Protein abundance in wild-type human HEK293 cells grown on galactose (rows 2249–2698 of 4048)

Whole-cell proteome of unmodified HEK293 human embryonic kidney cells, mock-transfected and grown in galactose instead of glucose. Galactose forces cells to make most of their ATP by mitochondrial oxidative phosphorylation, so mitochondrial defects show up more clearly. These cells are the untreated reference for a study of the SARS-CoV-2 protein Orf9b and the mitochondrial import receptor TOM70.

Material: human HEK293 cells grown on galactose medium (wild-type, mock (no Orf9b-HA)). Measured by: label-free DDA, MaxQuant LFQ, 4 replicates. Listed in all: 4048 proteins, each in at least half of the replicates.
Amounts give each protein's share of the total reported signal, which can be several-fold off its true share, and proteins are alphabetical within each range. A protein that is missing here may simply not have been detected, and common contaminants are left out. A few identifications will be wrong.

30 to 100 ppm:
AASDHPPT (L-aminoadipate-semialdehyde dehydrogenase-phosphopantetheinyl transferase); ABCB7 (Iron-sulfur clusters transporter ABCB7, mitochondrial); ABHD11 (sn-1-specific diacylglycerol lipase ABHD11); ABHD12 (Lysophosphatidylserine lipase ABHD12); ACSF3 (Malonate--CoA ligase ACSF3, mitochondrial); ADAM10 (Disintegrin and metalloproteinase domain-containing protein 10); ADD3 (Gamma-adducin); ADI1 (Acireductone dioxygenase); ADISSP (Adipose-secreted signaling protein); AHCYL1 (S-adenosylhomocysteine hydrolase-like protein 1); AIP (AH receptor-interacting protein); AKAP8L (A-kinase anchor protein 8-like); ALG6 (Dolichyl pyrophosphate Man9GlcNAc2 alpha-1,3-glucosyltransferase); ANAPC7 (Anaphase-promoting complex subunit 7); ANXA11 (Annexin A11); AP1G1 (AP-1 complex subunit gamma-1).
AP1M1 (AP-1 complex subunit mu-1); AP2A2 (AP-2 complex subunit alpha-2); AP3M1 (AP-3 complex subunit mu-1); APOOL (MICOS complex subunit MIC27); ARID1A (AT-rich interactive domain-containing protein 1A); ARL3 (ADP-ribosylation factor-like protein 3); ARL8A (ADP-ribosylation factor-like protein 8A); ARPC5L (Actin-related protein 2/3 complex subunit 5-like protein); ASAH1 (Acid ceramidase); ASH2L (Set1/Ash2 histone methyltransferase complex subunit ASH2); ATAD2 (ATPase family AAA domain-containing protein 2); ATAD5 (ATPase family AAA domain-containing protein 5); ATP2B3 (Plasma membrane calcium-transporting ATPase 3); ATP6AP2 (Renin receptor); ATP6V0A1 (V-type proton ATPase 116 kDa subunit a 1); ATP6V0A2 (V-type proton ATPase 116 kDa subunit a 2).
ATP6V1C1 (V-type proton ATPase subunit C 1); ATP6V1E1 (V-type proton ATPase subunit E 1); ATXN2L (Ataxin-2-like protein); B3GLCT (Beta-1,3-glucosyltransferase); B4GAT1 (Beta-1,4-glucuronyltransferase 1); BACC1 (BPTF-associated chromatin complex component 1); BAG6 (Large proline-rich protein BAG6); BLVRA (Biliverdin reductase A); BMI1/PCGF2 (Polycomb complex protein BMI-1); BNIP1 (Vesicle transport protein SEC20); BPNT1 (3'(2'),5'-bisphosphate nucleotidase 1); BPTF (Nucleosome-remodeling factor subunit BPTF); BRD7 (Bromodomain-containing protein 7); C6orf120 (UPF0669 protein C6orf120); C8orf33 (UPF0488 protein C8orf33); C8orf82 (UPF0598 protein C8orf82).
CALD1 (Caldesmon); CAMLG (Guided entry of tail-anchored proteins factor CAMLG); CASK (Peripheral plasma membrane protein CASK); CAST (Calpastatin); CCDC12 (Coiled-coil domain-containing protein 12); CCDC127 (Coiled-coil domain-containing protein 127); CCDC134 (Coiled-coil domain-containing protein 134); CCDC59 (Thyroid transcription factor 1-associated protein 26); CCNB1 (G2/mitotic-specific cyclin-B1); CCNK (Cyclin-K); CCNT1 (Cyclin-T1); CD276 (CD276 antigen); CD2AP (CD2-associated protein); CD320 (CD320 antigen); CD44 (CD44 antigen); CD46 (Membrane cofactor protein).
CD99L2 (CD99 antigen-like protein 2); CDC27 (Cell division cycle protein 27 homolog); CDCA8 (Borealin); CDK9 (Cyclin-dependent kinase 9); CDV3 (Protein CDV3 homolog); CEBPG (CCAAT/enhancer-binding protein gamma); CFAP298 (Cilia- and flagella-associated protein 298); CFDP1 (Craniofacial development protein 1); CGGBP1 (CGG triplet repeat-binding protein 1); CHMP4A (Charged multivesicular body protein 4a); CIAPIN1 (Anamorsin); CIZ1 (Cip1-interacting zinc finger protein); CKAP2 (Cytoskeleton-associated protein 2); CKS1B (Cyclin-dependent kinases regulatory subunit 1); CLCC1 (Chloride channel CLIC-like protein 1); CMPK1 (UMP-CMP kinase).
CNOT1 (CCR4-NOT transcription complex subunit 1); COG2 (Conserved oligomeric Golgi complex subunit 2); COMTD1 (Catechol O-methyltransferase domain-containing protein 1); COPG1 (Coatomer subunit gamma-1); COPS2 (COP9 signalosome complex subunit 2); COPS5 (COP9 signalosome complex subunit 5); COPS7A (COP9 signalosome complex subunit 7a); COQ7 (NADPH-dependent 3-demethoxyubiquinone 3-hydroxylase, mitochondrial); CPSF4 (Cleavage and polyadenylation specificity factor subunit 4); CSNK1A1 (Casein kinase I isoform alpha); CSTF2T (Cleavage stimulation factor subunit 2 tau variant); CTBP1 (C-terminal-binding protein 1); CTDSPL2 (CTD small phosphatase-like protein 2); CUL1 (Cullin-1); CUL3 (Cullin-3); CUL4A (Cullin-4A).
CYP20A1 (Cytochrome P450 20A1); DCAF7 (DDB1- and CUL4-associated factor 7); DDAH1 (N(G),N(G)-dimethylarginine dimethylaminohydrolase 1); DDX41 (Probable ATP-dependent RNA helicase DDX41); DERL1 (Derlin-1); DFFA (DNA fragmentation factor subunit alpha); DHFR (Dihydrofolate reductase); DHX16 (Pre-mRNA-splicing factor ATP-dependent RNA helicase DHX16); DHX36 (ATP-dependent DNA/RNA helicase DHX36); DIS3 (Exosome complex exonuclease RRP44); DMAP1 (DNA methyltransferase 1-associated protein 1); DNAAF5 (Dynein axonemal assembly factor 5); DNAJC9 (DnaJ homolog subfamily C member 9); DPYSL4 (Dihydropyrimidinase-related protein 4); DR1 (Protein Dr1); DRG1 (Developmentally-regulated GTP-binding protein 1).
DSP (Desmoplakin); DTYMK (Thymidylate kinase); EARS2 (Nondiscriminating glutamyl-tRNA synthetase EARS2, mitochondrial); ECHDC1 (Ethylmalonyl-CoA decarboxylase); EDC3 (Enhancer of mRNA-decapping protein 3); EDC4 (Enhancer of mRNA-decapping protein 4); EED (Polycomb protein EED); EFHD2 (EF-hand domain-containing protein D2); EHMT2 (Histone-lysine N-methyltransferase EHMT2); EIF2B3 (Translation initiation factor eIF2B subunit gamma); EIF2D (Eukaryotic translation initiation factor 2D); EIF4G2 (Eukaryotic translation initiation factor 4 gamma 2); ELOA (Elongin-A); ELOVL5 (Very long chain fatty acid elongase 5); EMC8 (ER membrane protein complex subunit 8); EPB41 (Protein 4.1).
ERAL1 (GTPase Era, mitochondrial); ERGIC3 (Endoplasmic reticulum-Golgi intermediate compartment protein 3); ERI3 (ERI1 exoribonuclease 3); ERLIN1 (Erlin-1); ERMP1 (Endoplasmic reticulum metallopeptidase 1); EZH2 (Histone-lysine N-methyltransferase EZH2); FAM169A (Soluble lamin-associated protein of 75 kDa); FANCI (Fanconi anemia group I protein); FASTKD2 (FAST kinase domain-containing protein 2, mitochondrial); FKBP5 (Peptidyl-prolyl cis-trans isomerase FKBP5); FMNL2 (Formin-like protein 2); FMR1 (Fragile X messenger ribonucleoprotein 1); FRG1 (Protein FRG1); FTL (Ferritin light chain); FUNDC2 (FUN14 domain-containing protein 2); GAA (Lysosomal alpha-glucosidase).
GATB (Glutamyl-tRNA(Gln) amidotransferase subunit B, mitochondrial); GATC (Glutamyl-tRNA(Gln) amidotransferase subunit C, mitochondrial); GCC2 (GRIP and coiled-coil domain-containing protein 2); GGCT (Gamma-glutamylcyclotransferase); GK2 (Glycerol kinase 2); GLB1 (Beta-galactosidase); GLB1L2 (Beta-galactosidase-1-like protein 2); GLUL (Glutamine synthetase); GNPAT (Dihydroxyacetone phosphate acyltransferase); GNPDA1 (Glucosamine-6-phosphate deaminase 1); GOLGA5 (Golgin subfamily A member 5); GOLPH3 (Golgi phosphoprotein 3); GPKOW (G-patch domain and KOW motifs-containing protein); GPX1 (Glutathione peroxidase 1); GRAMD1A (Protein Aster-A); GRB2 (Growth factor receptor-bound protein 2).
GSS (Glutathione synthetase); GTF2F1 (General transcription factor IIF subunit 1); GTF2F2 (General transcription factor IIF subunit 2); GTF3C1 (General transcription factor 3C polypeptide 1); GTF3C2 (General transcription factor 3C polypeptide 2); GTF3C3 (General transcription factor 3C polypeptide 3); GTF3C5 (General transcription factor 3C polypeptide 5); GTPBP10 (GTP-binding protein 10); GXYLT1 (Glucoside xylosyltransferase 1); GYG1 (Glycogenin-1); HACL1 (2-hydroxyacyl-CoA lyase 1); HAX1 (HCLS1-associated protein X-1); HMG20A (High mobility group protein 20A); HMGXB4 (HMG domain-containing protein 4); HSPBP1 (Hsp70-binding protein 1); HTATSF1 (17S U2 SnRNP complex component HTATSF1).
HTRA2 (Serine protease HTRA2, mitochondrial); IMPDH1 (Inosine-5'-monophosphate dehydrogenase 1); INCENP (Inner centromere protein); IPO11 (Importin-11); IWS1 (Protein IWS1 homolog); KCTD12 (BTB/POZ domain-containing protein KCTD12); KLC1 (Kinesin light chain 1); KYAT3 (Kynurenine--oxoglutarate transaminase 3); LACTB2 (Endoribonuclease LACTB2); LAMTOR2 (Ragulator complex protein LAMTOR2); LARP4 (La-related protein 4); LCP1 (Plastin-2); LMF2 (Lipase maturation factor 2); LNPK (Endoplasmic reticulum junction formation protein lunapark); LPCAT3 (Lysophospholipid acyltransferase 5); LRRC40 (Leucine-rich repeat-containing protein 40).
LRWD1 (Leucine-rich repeat and WD repeat-containing protein 1); LSG1 (Large subunit GTPase 1 homolog); LSR (Lipolysis-stimulated lipoprotein receptor); LTV1 (Protein LTV1 homolog); LUC7L (Putative RNA-binding protein Luc7-like 1); LYPLAL1 (Lysophospholipase-like protein 1); LYRM4 (LYR motif-containing protein 4); MAN2A1 (Alpha-mannosidase 2); MAN2B1 (Lysosomal alpha-mannosidase); MAP1B (Microtubule-associated protein 1B); MAX (Protein max); MCCC1 (Methylcrotonoyl-CoA carboxylase subunit alpha, mitochondrial); MCU (Calcium uniporter protein, mitochondrial); MEAF6 (Chromatin modification-related protein MEAF6); MEN1 (Menin); MEPCE (7SK snRNA methylphosphate capping enzyme).
METTL3 (N(6)-adenosine-methyltransferase catalytic subunit METTL3); MGME1 (Mitochondrial genome maintenance exonuclease 1); MICU1 (Calcium uptake protein 1, mitochondrial); MICU2 (Calcium uptake protein 2, mitochondrial); MMS19 (MMS19 nucleotide excision repair protein homolog); MOB1A/MOB1B (MOB kinase activator 1A); MORC2 (ATPase MORC2); MORF4L1 (Mortality factor 4-like protein 1); MPZL1 (Myelin protein zero-like protein 1); MSH6 (DNA mismatch repair protein Msh6); MSRB2 (Methionine-R-sulfoxide reductase B2, mitochondrial); MT-ND5 (NADH-ubiquinone oxidoreductase chain 5); MTARC1 (Mitochondrial amidoxime-reducing component 1); MTF2 (Metal-response element-binding transcription factor 2); MYG1 (MYG1 exonuclease); MYO6 (Unconventional myosin-VI).
NBAS (NBAS subunit of NRZ tethering complex); NCAM1 (Neural cell adhesion molecule 1); NCBP2 (Nuclear cap-binding protein subunit 2); NCR3LG1 (Natural cytotoxicity triggering receptor 3 ligand 1); NDC1 (Nucleoporin NDC1); NECTIN2 (Nectin-2); NEFL (Neurofilament light polypeptide); NEMP1 (Nuclear envelope integral membrane protein 1); NHERF2 (Na(+)/H(+) exchange regulatory cofactor NHE-RF2); NHLRC2 (NHL repeat-containing protein 2); NLN (Neurolysin, mitochondrial); NOSIP (Nitric oxide synthase-interacting protein); NPLOC4 (Nuclear protein localization protein 4 homolog); NRM (Nurim); NSD3 (Histone-lysine N-methyltransferase NSD3); NSUN4 (5-cytosine rRNA methyltransferase NSUN4).
NT5C3A (Cytosolic 5'-nucleotidase 3A); NT5DC3 (5'-nucleotidase domain-containing protein 3); NTHL1 (Endonuclease III-like protein 1); NUDCD2 (NudC domain-containing protein 2); NUFIP2 (FMR1-interacting protein NUFIP2); NUP188 (Nucleoporin NUP188); NXT1 (NTF2-related export protein 1); OCLN (Occludin); OGFOD1 (Prolyl 3-hydroxylase OGFOD1); ORC2 (Origin recognition complex subunit 2); P4HA2 (Prolyl 4-hydroxylase subunit alpha-2); PACSIN2 (Protein kinase C and casein kinase substrate in neurons protein 2); PAF1 (RNA polymerase II-associated factor 1 homolog); PAIP1 (Polyadenylate-binding protein-interacting protein 1); PAK2 (Serine/threonine-protein kinase PAK 2); PAXBP1 (PAX3- and PAX7-binding protein 1).
PCID2 (PCI domain-containing protein 2); PDCD10 (Programmed cell death protein 10); PDCD4 (Programmed cell death protein 4); PEPD (Xaa-Pro dipeptidase); PEX11B (Peroxisomal membrane protein 11B); PEX3 (Peroxisomal biogenesis factor 3); PGM1 (Phosphoglucomutase-1); PGM3 (Phosphoacetylglucosamine mutase); PI4K2A (Phosphatidylinositol 4-kinase type 2-alpha); PIGK (GPI-anchor transamidase); PIGT (GPI-anchor transamidase component PIGT); PIK3C2A (Phosphatidylinositol 4-phosphate 3-kinase C2 domain-containing subunit alpha); PINX1 (PIN2/TERF1-interacting telomerase inhibitor 1); PLGRKT (Plasminogen receptor (KT)); PLOD3 (Multifunctional procollagen lysine hydroxylase and glycosyltransferase LH3); PLXNB2 (Plexin-B2).
PM20D2 (Xaa-Arg dipeptidase); PNPO (Pyridoxine-5'-phosphate oxidase); POGLUT2 (Protein O-glucosyltransferase 2); POLR1B (DNA-directed RNA polymerase I subunit RPA2); POLR2J/POLR2J3/POLR2J2 (DNA-directed RNA polymerase II subunit RPB11-a); POMK (Protein O-mannose kinase); PON2 (Serum paraoxonase/arylesterase 2); PPAT (Amidophosphoribosyltransferase); PPIE (Peptidyl-prolyl cis-trans isomerase E); PPIL3 (Peptidyl-prolyl cis-trans isomerase-like 3); PPIL4 (Peptidyl-prolyl cis-trans isomerase-like 4); PRKRA (Interferon-inducible double-stranded RNA-dependent protein kinase activator A); PRPS2 (Ribose-phosphate pyrophosphokinase 2); PRPSAP2 (Phosphoribosyl pyrophosphate synthase-associated protein 2); PRRC2A (Protein PRRC2A); PSPH (Phosphoserine phosphatase).
PTBP3 (Polypyrimidine tract-binding protein 3); PTGES2 (Prostaglandin E synthase 2); PTPN11 (Tyrosine-protein phosphatase non-receptor type 11); PUS7 (Pseudouridylate synthase 7 homolog); PVR (Poliovirus receptor); PYGB (Glycogen phosphorylase, brain form); PYURF (Protein preY, mitochondrial); QSOX2 (Sulfhydryl oxidase 2); RAB11FIP1 (Rab11 family-interacting protein 1); RAB5A (Ras-related protein Rab-5A); RAB5B (Ras-related protein Rab-5B); RAB5IF (GEL complex subunit OPTI); RAB9A (Ras-related protein Rab-9A); RABL3 (Rab-like protein 3); RAC3 (Ras-related C3 botulinum toxin substrate 3); RAD23A (UV excision repair protein RAD23 homolog A).
RANBP3 (Ran-binding protein 3); RBBP6 (E3 ubiquitin-protein ligase RBBP6); RBM12 (RNA-binding protein 12); RBM26 (RNA-binding protein 26); RBPJ (Recombining binding protein suppressor of hairless); RCOR1 (REST corepressor 1); RDH13 (Retinol dehydrogenase 13); RECQL (ATP-dependent DNA helicase Q1); REXO2 (Oligoribonuclease, mitochondrial); RFC1 (Replication factor C subunit 1); RFT1 (Man(5)GlcNAc(2)-PP-dolichol translocation protein RFT1); RHOG (Rho-related GTP-binding protein RhoG); RIMOC1 (RAB7A-interacting MON1-CCZ1 complex subunit 1); RMDN1 (Regulator of microtubule dynamics protein 1); RNASEH2B (Ribonuclease H2 subunit B); RNASEH2C (Ribonuclease H2 subunit C).
RNGTT (mRNA-capping enzyme); RO60 (RNA-binding protein RO60); RP2 (Protein XRP2); RPAP1 (RNA polymerase II-associated protein 1); RPAP3 (RNA polymerase II-associated protein 3); RPL37 (Large ribosomal subunit protein eL37); RPRD2 (Regulation of nuclear pre-mRNA domain-containing protein 2); RRM1 (Ribonucleoside-diphosphate reductase large subunit); RRP36 (Ribosomal RNA processing protein 36 homolog); RSF1 (Remodeling and spacing factor 1); SAR1B (Small COPII coat GTPase SAR1B); SARM1 (NAD(+) hydrolase SARM1); SART3 (Spliceosome associated factor 3, U4/U6 recycling protein); SCCPDH (Saccharopine dehydrogenase-like oxidoreductase); SDCBP (Syntenin-1); SDR39U1 (Epimerase family protein SDR39U1).
SEC23A (Protein transport protein Sec23A); SEC24C (Protein transport protein Sec24C); SEPTIN8 (Septin-8); SEPTIN9 (Septin-9); SFXN2 (Sideroflexin-2); SH3GLB2 (Endophilin-B2); SIN3A (Paired amphipathic helix protein Sin3a); SKIC2 (Superkiller complex protein 2); SKIC3 (Superkiller complex protein 3); SLC19A1 (Reduced folate transporter); SLC1A4 (Neutral amino acid transporter A); SLC25A12 (Electrogenic aspartate/glutamate antiporter SLC25A12, mitochondrial); SLC25A22 (Mitochondrial glutamate carrier 1); SLC30A7 (Zinc transporter 7); SLC38A1 (Sodium-coupled neutral amino acid symporter 1); SMAD4 (Mothers against decapentaplegic homolog 4).
SMARCD2 (SWI/SNF-related matrix-associated actin-dependent regulator of chromatin subfamily D member 2); SMCHD1 (Structural maintenance of chromosomes flexible hinge domain-containing protein 1); SMIM12 (Small integral membrane protein 12); SMPD4 (Sphingomyelin phosphodiesterase 4); SNAPIN (SNARE-associated protein Snapin); SNTB2 (Beta-2-syntrophin); SNX2 (Sorting nexin-2); SNX6 (Sorting nexin-6); SORD (Sorbitol dehydrogenase); SP3 (Transcription factor Sp3); SPAG9 (C-Jun-amino-terminal kinase-interacting protein 4); SPART (Spartin); SPPL2A (Signal peptide peptidase-like 2A); SPTBN2 (Spectrin beta chain, non-erythrocytic 2); SREK1 (Splicing regulatory glutamine/lysine-rich protein 1); SS18 (Protein SSXT).
STK26 (Serine/threonine-protein kinase 26); STK39 (STE20/SPS1-related proline-alanine-rich protein kinase); STX18 (Syntaxin-18); STX4 (Syntaxin-4); SULT1A1/SULT1A2/SULT1A4/… (Sulfotransferase 1A1); SUN1 (SUN domain-containing protein 1); SUZ12 (Polycomb protein SUZ12); SYNE2 (Nesprin-2); SYNGR2 (Synaptogyrin-2); TACC1 (Transforming acidic coiled-coil-containing protein 1); TAP1 (Antigen peptide transporter 1); TBCE (Tubulin-specific chaperone E); TBL1XR1 (F-box-like/WD repeat-containing protein TBL1XR1); TES (Testin); TFB1M (Dimethyladenosine transferase 1, mitochondrial); TFG (Protein TFG).
TFIP11 (Tuftelin-interacting protein 11); TIMM17A (Mitochondrial import inner membrane translocase subunit Tim17-A); TIMMDC1 (Complex I assembly factor TIMMDC1, mitochondrial); TLE3 (Transducin-like enhancer protein 3); TMA16 (Translation machinery-associated protein 16); TMBIM6 (Bax inhibitor 1); TMEM11 (Transmembrane protein 11, mitochondrial); TMEM263 (Transmembrane protein 263); TMEM38B (Trimeric intracellular cation channel type B); TMEM65 (Transmembrane protein 65); TMOD3 (Tropomodulin-3); TMX2 (Thioredoxin-related transmembrane protein 2); TMX4 (Thioredoxin-related transmembrane protein 4); TOMM34 (Mitochondrial import receptor subunit TOM34); TRABD (TraB domain-containing protein); TRAPPC3 (Trafficking protein particle complex subunit 3).
TRIP12 (E3 ubiquitin-protein ligase TRIP12); TRIP6 (Thyroid receptor-interacting protein 6); TRIR (Telomerase RNA component interacting RNase); TRMT1L (tRNA (guanine(27)-N(2))-dimethyltransferase); TRMT5 (tRNA (guanine(37)-N(1))-methyltransferase); TRRAP (Transformation/transcription domain-associated protein); TSPAN13 (Tetraspanin-13); TUBA1C (Tubulin alpha-1C chain); TUBG1/TUBG2 (Tubulin gamma-1 chain); TWF2 (Twinfilin-2); TWSG1 (Twisted gastrulation protein homolog 1); TXNDC15 (Thioredoxin domain-containing protein 15); TYMS (Thymidylate synthase); TYSND1 (Peroxisomal leader peptide-processing protease); UAP1 (UDP-N-acetylhexosamine pyrophosphorylase); UBAC2 (Ubiquitin-associated domain-containing protein 2).
UBE2E1/UBE2E2/UBE2E3 (Ubiquitin-conjugating enzyme E2 E1); UBE2K (Ubiquitin-conjugating enzyme E2 K); UBE2T (Ubiquitin-conjugating enzyme E2 T); UBE2V2 (Ubiquitin-conjugating enzyme E2 variant 2); UBXN1 (UBX domain-containing protein 1); UBXN7 (UBX domain-containing protein 7); UCHL5 (Ubiquitin carboxyl-terminal hydrolase isozyme L5); UFC1 (Ubiquitin-fold modifier-conjugating enzyme 1); UGT8 (2-hydroxyacylsphingosine 1-beta-galactosyltransferase); UMPS (Uridine 5'-monophosphate synthase); URB2 (Unhealthy ribosome biogenesis protein 2 homolog); USP10 (Ubiquitin carboxyl-terminal hydrolase 10); UTP25 (U3 small nucleolar RNA-associated protein 25 homolog); UTRN (Utrophin); VAMP7 (Vesicle-associated membrane protein 7); VARS2 (Valine--tRNA ligase, mitochondrial).
VKORC1L1 (Vitamin K epoxide reductase complex subunit 1-like protein 1); VPS25 (Vacuolar protein-sorting-associated protein 25); VPS45 (Vacuolar protein sorting-associated protein 45); VWA8 (von Willebrand factor A domain-containing protein 8); WDR33 (pre-mRNA 3' end processing protein WDR33); WDR55 (WD repeat-containing protein 55); WDR6 (tRNA (34-2'-O)-methyltransferase regulator WDR6); WIZ (Protein Wiz); XPNPEP1 (Xaa-Pro aminopeptidase 1); XPOT (Exportin-T); ZFPL1 (Zinc finger protein-like 1); ZMAT2 (Zinc finger matrin-type protein 2); ZMYM3 (Zinc finger MYM-type protein 3); ZNF346 (Zinc finger protein 346); ZNF593 (Zinc finger protein 593); ZNRD2 (Protein ZNRD2).
ZRANB2 (Zinc finger Ran-binding domain-containing protein 2); ZW10 (Centromere/kinetochore protein zw10 homolog).